Malic acid (entries 1 to 278 of 835)

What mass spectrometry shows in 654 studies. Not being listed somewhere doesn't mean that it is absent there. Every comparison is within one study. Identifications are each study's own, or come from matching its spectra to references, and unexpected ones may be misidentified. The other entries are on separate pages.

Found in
blood plasma (Homo sapiens)  58 studies
liver (Mus musculus)  36 studies
blood serum (Mus musculus)  29 studies
blood serum (Homo sapiens)  26 studies
blood plasma (Mus musculus)  26 studies
heart (Mus musculus)  16 studies
feces (Homo sapiens)  14 studies
infected red blood cells (Plasmodium falciparum with Homo sapiens)  14 studies
skeletal muscle (Mus musculus)  10 studies
feces (Mus musculus)  10 studies
cultured cells (Escherichia coli)  9 studies
kidney (Mus musculus)  9 studies
urine (Homo sapiens)  8 studies
bone marrow-derived macrophages (Mus musculus)  8 studies
lung (Mus musculus)  8 studies
cecal contents (Mus musculus)  8 studies
liver (Rattus norvegicus)  8 studies
cerebrospinal fluid (Homo sapiens)  7 studies
K562 cells (Homo sapiens)  7 studies
brain (Mus musculus)  7 studies
gastrocnemius muscle (Mus musculus)  7 studies
blood plasma (Rattus norvegicus)  7 studies
cultured cells (Saccharomyces cerevisiae)  7 studies
MCF-7 cells (Homo sapiens)  6 studies
hippocampus (Mus musculus)  6 studies
liver (Homo sapiens)  5 studies
red blood cells (Homo sapiens)  5 studies
CD8+ T cells (Mus musculus)  5 studies
cerebrospinal fluid (Mus musculus)  5 studies
feces (microbial community with Homo sapiens)  5 studies
blood (Homo sapiens)  4 studies
MDA-MB-231 cells (Homo sapiens)  4 studies
quadriceps muscle (Mus musculus)  4 studies
spleen (Mus musculus)  4 studies
heart (Rattus norvegicus)  4 studies
skeletal muscle (Bos taurus)  3 studies
saliva (Homo sapiens)  3 studies
U2OS cells (Homo sapiens)  3 studies
left ventricle (Homo sapiens)  3 studies
HEK293 cells (Homo sapiens)  3 studies
leaf (Lactuca sativa)  3 studies
peritoneal macrophages (Mus musculus)  3 studies
colon (Mus musculus)  3 studies
cecum (Mus musculus)  3 studies
cortex (Mus musculus)  3 studies
hippocampus (Rattus norvegicus)  3 studies
urine (Rattus norvegicus)  3 studies
feces (microbial community with Mus musculus)  3 studies
shoot (Arabidopsis thaliana)  2 studies
leaf (Arabidopsis thaliana)  2 studies
root (Arabidopsis thaliana)  2 studies
uterine fluid (Bos taurus)  2 studies
L1 larva (Caenorhabditis elegans)  2 studies
blood serum (Canis lupus familiaris)  2 studies
larva (Danio rerio)  2 studies
liver (Danio rerio)  2 studies
head (Drosophila melanogaster)  2 studies
prostate cancer cell lines (Homo sapiens)  2 studies
stomach cancer cell lines (Homo sapiens)  2 studies
thyroid cancer cells (Homo sapiens)  2 studies
urinary tract cancer cells (Homo sapiens)  2 studies
A549 cells (Homo sapiens)  2 studies
pancreas (Homo sapiens)  2 studies
MDA-MB-468 cells (Homo sapiens)  2 studies
fibroblasts (Homo sapiens)  2 studies
induced neurons (Homo sapiens)  2 studies
breast milk (Homo sapiens)  2 studies
786-O cells (Homo sapiens)  2 studies
PC-3 cells (Homo sapiens)  2 studies
platelets (Homo sapiens)  2 studies
CAR T cells (Homo sapiens)  2 studies
xenograft tumor (Homo sapiens with Mus musculus)  2 studies
A375 cells (Homo sapiens)  2 studies
cerebellum (Homo sapiens)  2 studies
SEM cells (Homo sapiens)  2 studies
HEK293T cells (Homo sapiens)  2 studies
embryo (Hordeum vulgare)  2 studies
lung fibroblasts (Mus musculus)  2 studies
placenta (Mus musculus)  2 studies
RAW264.7 cells (Mus musculus)  2 studies
soleus muscle (Mus musculus)  2 studies
blood (Mus musculus)  2 studies
small intestine contents (Mus musculus)  2 studies
cecal contents (Mus musculus with Clostridium sporogenes)  2 studies
feces (Mus musculus with Clostridium sporogenes)  2 studies
urine (Mus musculus)  2 studies
heart ventricle (Mus musculus)  2 studies
brown adipose tissue (Mus musculus)  2 studies
CD4+ T cells (Mus musculus)  2 studies
macrophages (Mus musculus)  2 studies
cerebral cortex (Mus musculus)  2 studies
spleen B cells (Mus musculus)  2 studies
microglia (Mus musculus)  2 studies
retina (Mus musculus)  2 studies
colon contents (Mus musculus)  2 studies
3T3-L1 cells (Mus musculus)  2 studies
frontal cortex (Mus musculus)  2 studies
leaf (Oryza sativa)  2 studies
brain (Rattus norvegicus)  2 studies
right ventricle (Rattus norvegicus)  2 studies
cultured cells (Salmonella enterica)  2 studies
cultured cells (Staphylococcus aureus)  2 studies
kernel (Zea mays)  2 studies
leaf (Zea mays)  2 studies
cultured cells (Acinetobacter johnsonii)  1 study
cultured cells (Acinetobacter radioresistens)  1 study
eggs (Aedes albopictus)  1 study
edible part (Allium cepa)  1 study
edible part (Allium sativum)  1 study
mature leaf (Amaranthus caudatus)  1 study
root (Amaranthus caudatus)  1 study
young leaf (Amaranthus caudatus)  1 study
whole animal (Aphaenogaster picea)  1 study
seedling (Arabidopsis thaliana)  1 study
whole plant (Arabidopsis thaliana)  1 study
seedling shoots (Arabidopsis thaliana)  1 study
inflorescence (Arabidopsis thaliana)  1 study
plant tissue (Astragalus membranaceus)  1 study
cultured cells (Auxenochlorella protothecoides)  1 study
merozoites (Babesia divergens)  1 study
cultured cells (Bacillus subtilis)  1 study
plant tissue (Bassia scoparia)  1 study
cultured cells (Beauveria bassiana)  1 study
plant tissue (Begonia cucullata)  1 study
plant tissue (Bergenia purpurascens)  1 study
edible part (Beta vulgaris)  1 study
plant tissue (Boehmeria nivea)  1 study
blood serum (Bos indicus)  1 study
blood plasma (Bos taurus)  1 study
aortic endothelial cells (Bos taurus)  1 study
hypocotyl explant (Brassica napus)  1 study
root (Brassica napus with Plasmodiophora brassicae)  1 study
leaf (Brassica nigra)  1 study
cultured cells (Breviolum minutum)  1 study
plant tissue (Broussonetia papyrifera)  1 study
whole organism (Caenorhabditis elegans)  1 study
whole animal (Caenorhabditis elegans)  1 study
plant tissue (Calystegia hederacea)  1 study
plant tissue (Camellia sinensis)  1 study
duodenum (Canis lupus familiaris)  1 study
ileum (Canis lupus familiaris)  1 study
colon (Canis lupus familiaris)  1 study
biceps femoris muscle (Canis lupus familiaris)  1 study
long digital extensor muscle (Canis lupus familiaris)  1 study
MDCK cells (Canis lupus familiaris)  1 study
multiple tissues (Canna indica)  1 study
blood plasma (Capra hircus)  1 study
milk (Capra hircus)  1 study
edible part (Capsicum annuum)  1 study
mixed tissues (Carica papaya)  1 study
whole larvae (Centroptilum triangulifer)  1 study
plant tissue (Cercis glabra)  1 study
edible part (Cicer arietinum)  1 study
plant tissue (Coffea arabica)  1 study
plant tissue (Coptis chinensis)  1 study
several tissues (Coriandrum sativum)  1 study
mother bulb (Corydalis yanhusuo)  1 study
son bulb (Corydalis yanhusuo)  1 study
cultured cells (Cryptococcus neoformans)  1 study
plant tissue (Cycas revoluta)  1 study
root (Cynodon transvaalensis with Belonolaimus longicaudatus)  1 study
whole larva (Danio rerio)  1 study
embryo (Danio rerio)  1 study
brain (Danio rerio)  1 study
eye (Danio rerio)  1 study
fin (Danio rerio)  1 study
heart (Danio rerio)  1 study
intestine (Danio rerio)  1 study
muscle (Danio rerio)  1 study
blood serum (Danio rerio)  1 study
edible part (Daucus carota)  1 study
whole body (Drosophila melanogaster)  1 study
larva (Drosophila melanogaster)  1 study
larva (Duponchelia fovealis)  1 study
larva (Duponchelia fovealis with Beauveria bassiana)  1 study
plant tissue (Erythrina variegata)  1 study
biofilm (Escherichia coli)  1 study
plant tissue (Euonymus alatus)  1 study
colonized wood (Exidia glandulosa with Fagus sylvatica)  1 study
feces (Felis catus)  1 study
plant tissue (Forsythia viridissima)  1 study
edible part (Fragaria x ananassa)  1 study
fruit (Fragaria x ananassa)  1 study
plant tissue (Gardenia jasminoides)  1 study
leaf (Gastrolobium bilobum)  1 study
plant tissue (Glycine max)  1 study
edible part (Glycine max)  1 study
cultured cells (Haemophilus influenzae)  1 study
latex (Hevea brasiliensis)  1 study
autonomic ganglia cancer cell lines (Homo sapiens)  1 study
biliary tract cancer cell lines (Homo sapiens)  1 study
bone cancer cell lines (Homo sapiens)  1 study
breast cancer cell lines (Homo sapiens)  1 study
central nervous system cancer cell lines (Homo sapiens)  1 study
endometrium cancer cell lines (Homo sapiens)  1 study
haematopoietic and lymphoid cancer cell lines (Homo sapiens)  1 study
kidney cancer cell lines (Homo sapiens)  1 study
large intestine cancer cell lines (Homo sapiens)  1 study
liver cancer cell lines (Homo sapiens)  1 study
lung cancer cell lines (Homo sapiens)  1 study
esophagus cancer cell lines (Homo sapiens)  1 study
ovary cancer cell lines (Homo sapiens)  1 study
pancreas cancer cell lines (Homo sapiens)  1 study
pleura cancer cell lines (Homo sapiens)  1 study
salivary gland cancer cell lines (Homo sapiens)  1 study
skin cancer cell lines (Homo sapiens)  1 study
soft tissue cancer cell lines (Homo sapiens)  1 study
upper aerodigestive tract cancer cell lines (Homo sapiens)  1 study
A549 cells (Homo sapiens with Rickettsia parkeri)  1 study
PLC cells (Homo sapiens)  1 study
tumor-infiltrating myeloid cells (Homo sapiens)  1 study
breast (Homo sapiens)  1 study
scalp (Homo sapiens)  1 study
glioma cells (Homo sapiens)  1 study
small airway epithelial cells (Homo sapiens)  1 study
small airway epithelial cells (Homo sapiens with Human metapneumovirus)  1 study
small airway epithelial cells (Homo sapiens with Human respiratory syncytial virus)  1 study
AML cell lines (Homo sapiens)  1 study
lung fibroblasts (Homo sapiens)  1 study
HL-60 cells (Homo sapiens)  1 study
keratinocytes (Homo sapiens)  1 study
melanoma cells (Homo sapiens)  1 study
pancreatic cyst fluid (Homo sapiens)  1 study
BeWo cells (Homo sapiens)  1 study
pluripotent stem cells (Homo sapiens)  1 study
prostate (Homo sapiens)  1 study
muscle (Homo sapiens)  1 study
HT-29 cells (Homo sapiens)  1 study
skeletal muscle (Homo sapiens)  1 study
DIPG cells (Homo sapiens)  1 study
HepG2 cells (Homo sapiens)  1 study
neuroblastoma cell lines (Homo sapiens)  1 study
osteosarcoma cell lines (Homo sapiens)  1 study
ovarian cancer cell lines (Homo sapiens)  1 study
pancreatic cancer cell lines (Homo sapiens)  1 study
soft tissue sarcoma cells (Homo sapiens)  1 study
upper aerodigestive cancer cells (Homo sapiens)  1 study
skin fibroblasts (Homo sapiens)  1 study
foreskin (Homo sapiens)  1 study
HTR-8/SVneo cells (Homo sapiens)  1 study
blood serum (Homo sapiens with Plasmodium falciparum)  1 study
NCI/ADR-RES cells (Homo sapiens)  1 study
8988T cells (Homo sapiens)  1 study
blood platelets (Homo sapiens)  1 study
HT-1080 cells (Homo sapiens)  1 study
HaCaT cells (Homo sapiens)  1 study
HK-2 cells (Homo sapiens)  1 study
786-M1A cells (Homo sapiens)  1 study
786-M2A cells (Homo sapiens)  1 study
HOG cells (Homo sapiens)  1 study
brain organoids (Homo sapiens)  1 study
monocyte-derived macrophages (Homo sapiens)  1 study
monocyte-derived macrophages (Homo sapiens with Leishmania donovani)  1 study
MOLM-13 cells (Homo sapiens)  1 study
midbrain organoids (Homo sapiens)  1 study
neutrophils (Homo sapiens)  1 study
thyroid (Homo sapiens)  1 study
hPSC-derived Schwann cells (Homo sapiens)  1 study
fallopian tube epithelial cells (Homo sapiens)  1 study
ovarian cancer cells (Homo sapiens)  1 study
BIN-67 cells (Homo sapiens)  1 study
UOK262 cells (Homo sapiens)  1 study
amniotic fluid (Homo sapiens)  1 study
inferior temporal gyrus (Homo sapiens)  1 study
ICC21 cells (Homo sapiens)  1 study
prostate tumor xenograft (Homo sapiens with Mus musculus)  1 study
multiple myeloma cells (Homo sapiens)  1 study
SGBS cells (Homo sapiens)  1 study
SGBS adipocytes (Homo sapiens)  1 study
peripheral blood mononuclear cells (Homo sapiens)  1 study
tumor-associated myeloid cells (Homo sapiens)  1 study
colorectal cancer cells (Homo sapiens)  1 study
rectal tumor (Homo sapiens)  1 study
KURAMOCHI cells (Homo sapiens)  1 study
cortical organoids (Homo sapiens)  1 study
CD8 CAR-T cells (Homo sapiens)  1 study
feces (Homo sapiens with Campylobacter)  1 study
primary tumor (Homo sapiens)  1 study